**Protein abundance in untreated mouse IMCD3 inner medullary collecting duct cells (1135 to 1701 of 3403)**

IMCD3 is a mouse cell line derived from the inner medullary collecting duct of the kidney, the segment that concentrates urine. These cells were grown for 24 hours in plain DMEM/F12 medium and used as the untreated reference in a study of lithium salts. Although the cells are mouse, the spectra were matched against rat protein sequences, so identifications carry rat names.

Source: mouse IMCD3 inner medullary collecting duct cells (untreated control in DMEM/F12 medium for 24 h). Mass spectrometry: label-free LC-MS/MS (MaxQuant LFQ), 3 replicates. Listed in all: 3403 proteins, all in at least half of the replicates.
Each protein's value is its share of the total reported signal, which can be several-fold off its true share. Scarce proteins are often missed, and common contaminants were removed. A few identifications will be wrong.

| rank | gene | abundance (ppm) |
| --- | --- | --- |
| 1135 | Scarb1 | 140 |
| 1136 | Zfand2b | 140 |
| 1137 | Hsd17b8 | 140 |
| 1138 | Itgb4 | 140 |
| 1139 | Pomk | 140 |
| 1140 | Mecp2 | 140 |
| 1141 | Gstm1 | 140 |
| 1142 | Hspa4 | 140 |
| 1143 | Tm9sf1 | 140 |
| 1144 | Igf2bp1 | 140 |
| 1145 | Hsdl2 | 140 |
| 1146 | Pola1 | 140 |
| 1147 | Cenpq | 140 |
| 1148 | Psmb2 | 140 |
| 1149 | Orc4 | 140 |
| 1150 | Sparc | 140 |
| 1151 | Actr1a | 140 |
| 1152 | Smarcd2 | 140 |
| 1153 | Pls3 | 140 |
| 1154 | Sptlc2 | 140 |
| 1155 | Pip4p1 | 140 |
| 1156 | Ufl1 | 140 |
| 1157 | Eci2 | 140 |
| 1158 | Timm10 | 140 |
| 1159 | Wdr5 | 140 |
| 1160 | Aga | 140 |
| 1161 | Cdh2 | 140 |
| 1162 | Cant1 | 140 |
| 1163 | Fyttd1 | 140 |
| 1164 | Pdk1 | 140 |
| 1165 | Decr2 | 140 |
| 1166 | Cdc27 | 130 |
| 1167 | Ptgs2 | 130 |
| 1168 | Vps26a | 130 |
| 1169 | Pon3 | 130 |
| 1170 | Ndufaf3 | 130 |
| 1171 | Hprt1 | 130 |
| 1172 | Plscr3 | 130 |
| 1173 | Manba | 130 |
| 1174 | Ak4 | 130 |
| 1175 | Mob1a | 130 |
| 1176 | Sub1 | 130 |
| 1177 | Htra1 | 130 |
| 1178 | Nherf1 | 130 |
| 1179 | Ube2v2 | 130 |
| 1180 | Nit2 | 130 |
| 1181 | Ndufs6 | 130 |
| 1182 | Arsb | 130 |
| 1183 | Thap1 | 130 |
| 1184 | Eif5 | 130 |
| 1185 | Celf2 | 130 |
| 1186 | Dctn2 | 130 |
| 1187 | Ech1 | 130 |
| 1188 | Vti1a | 130 |
| 1189 | Tbl3 | 130 |
| 1190 | Creld1 | 130 |
| 1191 | Park7 | 130 |
| 1192 | Creld2 | 130 |
| 1193 | Csnk1d | 130 |
| 1194 | Lig1 | 130 |
| 1195 | Poglut3 | 130 |
| 1196 | Acsl4 | 130 |
| 1197 | Myo18a | 130 |
| 1198 | Fam210a | 130 |
| 1199 | Rexo2 | 130 |
| 1200 | Cd276 | 130 |
| 1201 | Ostf1 | 130 |
| 1202 | Coq3 | 130 |
| 1203 | Kxd1 | 130 |
| 1204 | Ugt8 | 130 |
| 1205 | Rpl39 | 130 |
| 1206 | Sigmar1 | 130 |
| 1207 | Amacr | 130 |
| 1208 | Eif3g | 130 |
| 1209 | Cuta | 130 |
| 1210 | Etf1 | 130 |
| 1211 | Pdp2 | 130 |
| 1212 | Pcmt1 | 130 |
| 1213 | Lias | 130 |
| 1214 | Arl2 | 130 |
| 1215 | Ccdc134 | 130 |
| 1216 | Atp6ap1 | 130 |
| 1217 | Cul3 | 130 |
| 1218 | Copb2 | 130 |
| 1219 | Eif3e | 130 |
| 1220 | Nadk2 | 130 |
| 1221 | Cd2ap | 130 |
| 1222 | Txnrd2 | 130 |
| 1223 | Timm23 | 130 |
| 1224 | Picalm | 130 |
| 1225 | Capn1 | 120 |
| 1226 | Aars2 | 120 |
| 1227 | Lgr4 | 120 |
| 1228 | Mt-nd4 | 120 |
| 1229 | Pfn2 | 120 |
| 1230 | Glrx3 | 120 |
| 1231 | Prepl | 120 |
| 1232 | Rpl28 | 120 |
| 1233 | Gorasp2 | 120 |
| 1234 | Bcat2 | 120 |
| 1235 | Nsmce2 | 120 |
| 1236 | Rmdn3 | 120 |
| 1237 | Mpc2 | 120 |
| 1238 | Gtpbp8 | 120 |
| 1239 | Fdps | 120 |
| 1240 | Micu1 | 120 |
| 1241 | Hcfc1 | 120 |
| 1242 | Tbrg4 | 120 |
| 1243 | Pafah1b2 | 120 |
| 1244 | Arhgdia | 120 |
| 1245 | Cask | 120 |
| 1246 | Plrg1 | 120 |
| 1247 | Mtfr1 | 120 |
| 1248 | Txndc15 | 120 |
| 1249 | Tmod2 | 120 |
| 1250 | Rab31 | 120 |
| 1251 | Rab12 | 120 |
| 1252 | Dbi | 120 |
| 1253 | Brix1 | 120 |
| 1254 | Aplp2 | 120 |
| 1255 | Ece1 | 120 |
| 1256 | Rer1 | 120 |
| 1257 | Syngr1 | 120 |
| 1258 | Ogt | 120 |
| 1259 | Dnaja2 | 120 |
| 1260 | Abcb8 | 120 |
| 1261 | Echdc3 | 120 |
| 1262 | Cdk2 | 120 |
| 1263 | Crkl | 120 |
| 1264 | Abcf1 | 120 |
| 1265 | Glod4 | 120 |
| 1266 | Impa1 | 120 |
| 1267 | Met | 120 |
| 1268 | Usp46 | 120 |
| 1269 | Ppil3 | 120 |
| 1270 | Eif2ak3 | 120 |
| 1271 | Degs1 | 120 |
| 1272 | Cmpk1 | 120 |
| 1273 | Eif3d | 120 |
| 1274 | Adk | 120 |
| 1275 | Lsg1 | 120 |
| 1276 | Timm8a | 120 |
| 1277 | Xpo1 | 120 |
| 1278 | Rps27l | 120 |
| 1279 | Bag6 | 120 |
| 1280 | Dync2h1 | 120 |
| 1281 | Chchd6 | 120 |
| 1282 | Tars1 | 120 |
| 1283 | Apex1 | 120 |
| 1284 | Gipc2 | 120 |
| 1285 | Slc12a1 | 120 |
| 1286 | Hsd17b7 | 120 |
| 1287 | Pom121 | 120 |
| 1288 | Copb1 | 120 |
| 1289 | Ptms | 120 |
| 1290 | Elac2 | 120 |
| 1291 | Usp7 | 120 |
| 1292 | Rnmt | 120 |
| 1293 | Isca1 | 120 |
| 1294 | Csnk1g3 | 120 |
| 1295 | Ddx46 | 120 |
| 1296 | Golga7 | 120 |
| 1297 | Gtf2b | 120 |
| 1298 | Pafah1b3 | 120 |
| 1299 | Qrsl1 | 120 |
| 1300 | Rpl27a | 120 |
| 1301 | Ndc1 | 120 |
| 1302 | Ubxn4 | 120 |
| 1303 | Lrrfip2 | 110 |
| 1304 | Ddx52 | 110 |
| 1305 | Mmgt1 | 110 |
| 1306 | Otub1 | 110 |
| 1307 | Mttp | 110 |
| 1308 | Ank3 | 110 |
| 1309 | Sec31a | 110 |
| 1310 | Lpcat1 | 110 |
| 1311 | Akr7a2 | 110 |
| 1312 | Atp6v1f | 110 |
| 1313 | Insr | 110 |
| 1314 | Idh1 | 110 |
| 1315 | Krt20 | 110 |
| 1316 | Rbm47 | 110 |
| 1317 | Eloc | 110 |
| 1318 | Ctcf | 110 |
| 1319 | Rpl32 | 110 |
| 1320 | Pttg1ip | 110 |
| 1321 | Clybl | 110 |
| 1322 | Itgb6 | 110 |
| 1323 | Pkp2 | 110 |
| 1324 | Eci1 | 110 |
| 1325 | Prep | 110 |
| 1326 | Mrpl22 | 110 |
| 1327 | Capn2 | 110 |
| 1328 | Eif5b | 110 |
| 1329 | Coq8b | 110 |
| 1330 | Slc7a1 | 110 |
| 1331 | Arfip1 | 110 |
| 1332 | Acbd3 | 110 |
| 1333 | Emd | 110 |
| 1334 | Ptdss2 | 110 |
| 1335 | Cep55 | 110 |
| 1336 | Chd8 | 110 |
| 1337 | Tinagl1 | 110 |
| 1338 | Aup1 | 110 |
| 1339 | Rbms1 | 110 |
| 1340 | Atxn10 | 110 |
| 1341 | Msmo1 | 110 |
| 1342 | Plat | 110 |
| 1343 | Morf4l1 | 110 |
| 1344 | Psme2 | 110 |
| 1345 | Cops4 | 110 |
| 1346 | Cav1 | 110 |
| 1347 | Pus1 | 110 |
| 1348 | Golga5 | 110 |
| 1349 | Dnajc8 | 110 |
| 1350 | Pdcd10 | 110 |
| 1351 | Ttc19 | 110 |
| 1352 | Ppif | 110 |
| 1353 | Slc4a7 | 110 |
| 1354 | Qdpr | 110 |
| 1355 | Pi4ka | 110 |
| 1356 | Csde1 | 110 |
| 1357 | Anp32b | 110 |
| 1358 | Gosr2 | 110 |
| 1359 | Cenpu | 110 |
| 1360 | Rpf1 | 110 |
| 1361 | Camk2g | 110 |
| 1362 | Lbr | 110 |
| 1363 | Stxbp2 | 110 |
| 1364 | Mcl1 | 110 |
| 1365 | Slc4a10 | 110 |
| 1366 | Cpe | 110 |
| 1367 | Lrrc7 | 110 |
| 1368 | Tmem120a | 110 |
| 1369 | Vsnl1 | 110 |
| 1370 | Abhd16a | 110 |
| 1371 | Gpi | 110 |
| 1372 | Rab27a | 110 |
| 1373 | Adgrg1 | 110 |
| 1374 | Stx6 | 110 |
| 1375 | M6pr | 110 |
| 1376 | Nsfl1c | 110 |
| 1377 | Znf830 | 110 |
| 1378 | Dcaf8 | 110 |
| 1379 | Mapre1 | 110 |
| 1380 | Ppp1r12a | 110 |
| 1381 | Man2a1 | 100 |
| 1382 | Tmed2 | 100 |
| 1383 | Utp15 | 100 |
| 1384 | Crk | 100 |
| 1385 | Farsa | 100 |
| 1386 | Cnot9 | 100 |
| 1387 | Gabarapl2 | 100 |
| 1388 | Arf4 | 100 |
| 1389 | Cbr3 | 100 |
| 1390 | Elovl7 | 100 |
| 1391 | Nsdhl | 100 |
| 1392 | Arglu1 | 100 |
| 1393 | Gtf3c1 | 100 |
| 1394 | Nedd8 | 100 |
| 1395 | Acox3 | 100 |
| 1396 | Capns1 | 100 |
| 1397 | Mpv17 | 100 |
| 1398 | Ap2s1 | 100 |
| 1399 | Leo1 | 100 |
| 1400 | Myo1d | 100 |
| 1401 | Vps45 | 100 |
| 1402 | Pole3 | 100 |
| 1403 | Vamp3 | 100 |
| 1404 | Pdp1 | 100 |
| 1405 | Prkca | 100 |
| 1406 | Pak2 | 100 |
| 1407 | Aprt | 100 |
| 1408 | Pck1 | 100 |
| 1409 | Bax | 100 |
| 1410 | Raver1 | 100 |
| 1411 | Dynlrb1 | 100 |
| 1412 | Trpm4 | 100 |
| 1413 | Ylpm1 | 100 |
| 1414 | Rabac1 | 100 |
| 1415 | Sorbs2 | 100 |
| 1416 | Mfge8 | 100 |
| 1417 | Pofut1 | 100 |
| 1418 | Gnpat | 100 |
| 1419 | Pex13 | 100 |
| 1420 | Atp5if1 | 100 |
| 1421 | Pwwp3a | 100 |
| 1422 | Adh5 | 100 |
| 1423 | Cit | 100 |
| 1424 | Cyp1b1 | 99 |
| 1425 | Rad50 | 99 |
| 1426 | Fahd1 | 99 |
| 1427 | Cyb5r1 | 99 |
| 1428 | Bcam | 99 |
| 1429 | Mrps10 | 99 |
| 1430 | Cpt1a | 99 |
| 1431 | Mvp | 99 |
| 1432 | Septin9 | 99 |
| 1433 | Slc33a1 | 98 |
| 1434 | Pdlim4 | 98 |
| 1435 | Entpd5 | 98 |
| 1436 | Eif4e | 98 |
| 1437 | Gnl3 | 97 |
| 1438 | Hmox1 | 97 |
| 1439 | P3h1 | 97 |
| 1440 | Stk24 | 97 |
| 1441 | Stn1 | 97 |
| 1442 | Ptpra | 97 |
| 1443 | Mark2 | 97 |
| 1444 | Rab27b | 96 |
| 1445 | Nsmce1 | 96 |
| 1446 | Pygb | 96 |
| 1447 | Wdr12 | 96 |
| 1448 | Dpp3 | 96 |
| 1449 | Mre11 | 96 |
| 1450 | Coq4 | 96 |
| 1451 | Coq5 | 96 |
| 1452 | Reep5 | 96 |
| 1453 | Kat7 | 95 |
| 1454 | Riox1 | 95 |
| 1455 | Ccdc127 | 95 |
| 1456 | Blmh | 95 |
| 1457 | Senp7 | 95 |
| 1458 | Mrps25 | 95 |
| 1459 | Tm9sf2 | 95 |
| 1460 | Ldhb | 95 |
| 1461 | Orc2 | 94 |
| 1462 | Atp1b3 | 94 |
| 1463 | Epb41l1 | 94 |
| 1464 | Shoc2 | 94 |
| 1465 | Sidt2 | 94 |
| 1466 | Rpl37a | 94 |
| 1467 | Chlsn | 94 |
| 1468 | Glo1 | 94 |
| 1469 | Niban2 | 94 |
| 1470 | Ppp1r7 | 94 |
| 1471 | Aatf | 93 |
| 1472 | Cst3 | 93 |
| 1473 | Rai14 | 93 |
| 1474 | Mmtag2 | 93 |
| 1475 | Pacc1 | 92 |
| 1476 | Ccn1 | 92 |
| 1477 | Slc38a10 | 92 |
| 1478 | Mt-co1 | 92 |
| 1479 | Myg1 | 92 |
| 1480 | Tmbim6 | 92 |
| 1481 | Prp4k | 92 |
| 1482 | Sfswap | 92 |
| 1483 | Adam10 | 92 |
| 1484 | Eif1a | 92 |
| 1485 | Prkar1a | 92 |
| 1486 | Ndufaf5 | 91 |
| 1487 | Aurkb | 91 |
| 1488 | Usp10 | 91 |
| 1489 | Afg1l | 91 |
| 1490 | Fignl1 | 91 |
| 1491 | Carhsp1 | 91 |
| 1492 | Gstm5 | 91 |
| 1493 | Plk1 | 91 |
| 1494 | Pex3 | 91 |
| 1495 | Tsc2 | 90 |
| 1496 | Kifc1 | 90 |
| 1497 | Bzw2 | 90 |
| 1498 | Lrrc8d | 90 |
| 1499 | Slc7a5 | 90 |
| 1500 | Rps29 | 90 |
| 1501 | Parva | 90 |
| 1502 | Atp6ap2 | 90 |
| 1503 | Rmdn1 | 90 |
| 1504 | Arhgef7 | 90 |
| 1505 | Dpy30 | 89 |
| 1506 | Ywhab | 89 |
| 1507 | Fut8 | 89 |
| 1508 | Pafah1b1 | 89 |
| 1509 | Fads3 | 89 |
| 1510 | Epn2 | 89 |
| 1511 | Nacc1 | 89 |
| 1512 | Arl3 | 89 |
| 1513 | Coq7 | 89 |
| 1514 | Rab4b | 89 |
| 1515 | Frk | 89 |
| 1516 | Gstm7 | 89 |
| 1517 | Plcb3 | 89 |
| 1518 | Ogfod3 | 89 |
| 1519 | Cacybp | 89 |
| 1520 | Micu2 | 89 |
| 1521 | Nif3l1 | 88 |
| 1522 | Pold1 | 88 |
| 1523 | Ints11 | 88 |
| 1524 | Snx5 | 88 |
| 1525 | Akr1a1 | 88 |
| 1526 | Pax8 | 88 |
| 1527 | Fmc1 | 88 |
| 1528 | Nes | 88 |
| 1529 | Slc44a2 | 88 |
| 1530 | Clcc1 | 88 |
| 1531 | Kpna1 | 87 |
| 1532 | Strn3 | 87 |
| 1533 | Vamp7 | 87 |
| 1534 | Pard3 | 87 |
| 1535 | Nampt | 87 |
| 1536 | Ppp1r10 | 87 |
| 1537 | Sec13 | 87 |
| 1538 | Gtpbp3 | 87 |
| 1539 | Timeless | 87 |
| 1540 | Nifk | 87 |
| 1541 | Ago2 | 87 |
| 1542 | Acaca | 87 |
| 1543 | Tgm2 | 87 |
| 1544 | Bad | 86 |
| 1545 | Rnh1 | 86 |
| 1546 | Fip1l1 | 86 |
| 1547 | Add3 | 86 |
| 1548 | Tsg101 | 86 |
| 1549 | C1galt1 | 86 |
| 1550 | Kif18b | 86 |
| 1551 | Mpc1 | 85 |
| 1552 | Synj2bp | 85 |
| 1553 | Gtf2a1 | 85 |
| 1554 | Med23 | 85 |
| 1555 | Arhgef2 | 85 |
| 1556 | Pigu | 85 |
| 1557 | Cryz | 84 |
| 1558 | Myo5a | 84 |
| 1559 | Gpat3 | 84 |
| 1560 | Tcea1 | 84 |
| 1561 | Abhd6 | 84 |
| 1562 | Golph3 | 84 |
| 1563 | Cabin1 | 84 |
| 1564 | Yars1 | 84 |
| 1565 | Nol10 | 84 |
| 1566 | Xrcc1 | 84 |
| 1567 | Cdc42bpb | 84 |
| 1568 | Dhcr7 | 84 |
| 1569 | Mipep | 84 |
| 1570 | Esd | 84 |
| 1571 | Erc1 | 84 |
| 1572 | Sec22a | 84 |
| 1573 | Tmub1 | 83 |
| 1574 | Ehd3 | 83 |
| 1575 | Eif3j | 83 |
| 1576 | Oga | 83 |
| 1577 | Pisd | 83 |
| 1578 | Morf4l2 | 83 |
| 1579 | Srp54 | 83 |
| 1580 | Prkaa1 | 83 |
| 1581 | Dab2 | 83 |
| 1582 | Gna13 | 83 |
| 1583 | Spryd7 | 83 |
| 1584 | Orc1 | 83 |
| 1585 | Nutf2 | 82 |
| 1586 | Suox | 82 |
| 1587 | Copg2 | 82 |
| 1588 | Cdk5rap1 | 82 |
| 1589 | Ercc3 | 82 |
| 1590 | Nfyc | 82 |
| 1591 | Vars1 | 81 |
| 1592 | Exosc9 | 81 |
| 1593 | Kctd10 | 81 |
| 1594 | Pip4k2c | 81 |
| 1595 | Ubr4 | 81 |
| 1596 | Gusb | 81 |
| 1597 | Timm10b | 80 |
| 1598 | Golga4 | 80 |
| 1599 | Nolc1 | 80 |
| 1600 | Ncald | 80 |
| 1601 | Ptpn11 | 80 |
| 1602 | Slc4a4 | 80 |
| 1603 | Cd9 | 80 |
| 1604 | Baiap2 | 80 |
| 1605 | Acbd5 | 80 |
| 1606 | Itm2c | 80 |
| 1607 | Ggnbp2 | 79 |
| 1608 | Isg20l2 | 79 |
| 1609 | Vangl2 | 79 |
| 1610 | Sdhaf2 | 79 |
| 1611 | Vipas39 | 78 |
| 1612 | Mgat1 | 78 |
| 1613 | Emc10 | 78 |
| 1614 | Gne | 78 |
| 1615 | Myo1e | 78 |
| 1616 | Gpr107 | 78 |
| 1617 | Psap | 78 |
| 1618 | Ncam1 | 78 |
| 1619 | Pak1 | 78 |
| 1620 | Slmap | 78 |
| 1621 | Lpp | 77 |
| 1622 | Znf22 | 77 |
| 1623 | Hcfc2 | 77 |
| 1624 | P3h2 | 77 |
| 1625 | Bsg | 77 |
| 1626 | Hmgn2 | 77 |
| 1627 | Sqstm1 | 77 |
| 1628 | Ints14 | 77 |
| 1629 | Icmt | 77 |
| 1630 | Ubtd1 | 77 |
| 1631 | Strap | 76 |
| 1632 | Sugt1 | 76 |
| 1633 | Coq6 | 76 |
| 1634 | Atf3 | 76 |
| 1635 | Mrpl30 | 76 |
| 1636 | Tpd52l2 | 76 |
| 1637 | Ghitm | 76 |
| 1638 | Pars2 | 76 |
| 1639 | Wrnip1 | 76 |
| 1640 | Bst1 | 76 |
| 1641 | Plaa | 75 |
| 1642 | Arf5 | 75 |
| 1643 | Rsrc1 | 75 |
| 1644 | Eif4h | 75 |
| 1645 | Spp1 | 75 |
| 1646 | Sema3a | 75 |
| 1647 | Ankrd46 | 75 |
| 1648 | Cadm1 | 75 |
| 1649 | Grm1 | 75 |
| 1650 | Eogt | 75 |
| 1651 | Cndp2 | 75 |
| 1652 | Zc3h18 | 75 |
| 1653 | Cnp | 75 |
| 1654 | Epn3 | 74 |
| 1655 | Pum3 | 74 |
| 1656 | Snap23 | 74 |
| 1657 | Tst | 74 |
| 1658 | Rab4a | 74 |
| 1659 | Amdhd2 | 74 |
| 1660 | Maco1 | 74 |
| 1661 | Hdhd2 | 74 |
| 1662 | Acat2 | 74 |
| 1663 | Pqbp1 | 74 |
| 1664 | Tmem106b | 73 |
| 1665 | Sh3bgrl3 | 73 |
| 1666 | B9d1 | 73 |
| 1667 | Agpat4 | 73 |
| 1668 | Clcn5 | 73 |
| 1669 | Dnaja1 | 73 |
| 1670 | Magi3 | 73 |
| 1671 | Mcam | 73 |
| 1672 | Rpa2 | 73 |
| 1673 | Itga7 | 73 |
| 1674 | Them6 | 73 |
| 1675 | Slc4a2 | 73 |
| 1676 | Comt | 72 |
| 1677 | Lyn | 72 |
| 1678 | Mcfd2 | 72 |
| 1679 | Unc45a | 72 |
| 1680 | Slc31a1 | 72 |
| 1681 | Txnrd1 | 72 |
| 1682 | Rab8b | 72 |
| 1683 | Klc1 | 72 |
| 1684 | Dync1li1 | 72 |
| 1685 | Noc4l | 71 |
| 1686 | Itfg1 | 71 |
| 1687 | Shtn1 | 71 |
| 1688 | Usf2 | 71 |
| 1689 | Pno1 | 71 |
| 1690 | Lzts2 | 71 |
| 1691 | Dync1li2 | 71 |
| 1692 | Alg13 | 71 |
| 1693 | Glt8d1 | 71 |
| 1694 | Nckap1 | 71 |
| 1695 | Exoc4 | 71 |
| 1696 | Tsku | 70 |
| 1697 | Terf2ip | 70 |
| 1698 | Grb2 | 70 |
| 1699 | Psmb7 | 70 |
| 1700 | Git1 | 70 |
| 1701 | Purb | 70 |